# Arabidopsis thaliana Dimethylallyl, adenosine tRNA methylthiotransferase (At1g62780)

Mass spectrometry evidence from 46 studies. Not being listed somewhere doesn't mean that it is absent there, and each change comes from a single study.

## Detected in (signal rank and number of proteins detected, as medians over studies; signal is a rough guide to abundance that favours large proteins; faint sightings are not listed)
• rosette	#340 of 3800 (3 studies, 320 to 1500)
• leaf	#520 of 2600 (12 studies, middle half 450 to 720)
• seedling (Arabidopsis thaliana with Actinacidiphila cocklensis)	#540 of 2400 (1 study)
• seedling	#720 of 3800 (19 studies, middle half 490 to 1000)
• whole plant	#900 of 4600 (5 studies, 130 to 2200)
• seedling (Arabidopsis thaliana with Actinacidiphila bryophytorum)	#650 of 2400 (1 study)
• shoot	#950 of 4800 (4 studies, 880 to 1700)
• leaf epidermis (Arabidopsis thaliana with Fusarium graminearum)	#1100 of 3600 (1 study)
• leaf epidermis	#1200 of 3700 (1 study)

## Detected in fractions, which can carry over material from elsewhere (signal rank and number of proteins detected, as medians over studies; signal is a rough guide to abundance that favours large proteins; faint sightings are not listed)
• leaf, ammonium sulfate fraction	#260 of 1300 (1 study)

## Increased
• 48 h vs 26 h after imbibition [seeds of Arabidopsis thaliana Col-0]: 3.3x (n=3)
• 72 h vs 48 h after imbibition [seeds of Arabidopsis thaliana Col-0]: 3x (n=3)
• imbibed (48 h) vs after-ripened seeds, monosomal fraction [seeds of Arabidopsis thaliana accession Col-0]: quantified only in Col IM mono (n=3)
• 24 h white light vs 0 h (etiolated) [whole seedlings of Arabidopsis thaliana Col-0 grown 3 days in the dark]: 2.7x (n=3)
• 48 h white light vs 0 h (etiolated) [whole seedlings of Arabidopsis thaliana Col-0 grown 3 days in the dark]: 3.7x (n=3)
• 72 h white light vs 0 h (etiolated) [whole seedlings of Arabidopsis thaliana Col-0 grown 3 days in the dark]: 4.3x (n=3)
• 96 h white light vs 0 h (etiolated) [whole seedlings of Arabidopsis thaliana Col-0 grown 3 days in the dark]: 4.1x (n=3)
• 48 h phosphate resupply vs continued phosphate starvation [shoots of Arabidopsis thaliana seedlings]: 3.2x (n=4)

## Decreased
• iron deficiency vs control [rosette leaves of hydroponically grown Arabidopsis thaliana Col-0 plants]: 1.9x (n=4)
• simultaneous copper and iron deficiency vs control [rosette leaves of hydroponically grown Arabidopsis thaliana Col-0 plants]: 2.1x (n=4)
• cold (5 °C, 7 days) at low light vs 20 °C at standard light, both with dexamethasone [leaves of hydroponically grown Arabidopsis thaliana plants carrying dexamethasone-inducible HvCKX2 (DEX:CKX)]: 2.3x
• gnat7 knockout vs wild type [rosette leaves of 7-week-old Arabidopsis thaliana Col-0 plants grown in short days]: 1.5x (n=4)
• lincomycin vs untreated, in Col-0 [6-day-old Arabidopsis thaliana Col-0 seedlings]: 9.8x (n=3)
• var1-1 mutant vs wild type, under cold stress at 12 °C [whole Arabidopsis thaliana plants]: 1.9x (n=3)
• carbon starvation vs control with carbon [Arabidopsis thaliana Col-0 plants]: 3.1x (n=4)
• nitrogen starvation vs control with nitrogen [Arabidopsis thaliana Col-0 plants]: 7.2x (n=4)
• carbon starvation vs control with carbon, in atg5 knockout [Arabidopsis thaliana plants]: 5.2x (n=4)
• nitrogen starvation vs control with nitrogen, in atg5 knockout [Arabidopsis thaliana plants]: 12x (n=4); this study has 4 more such comparisons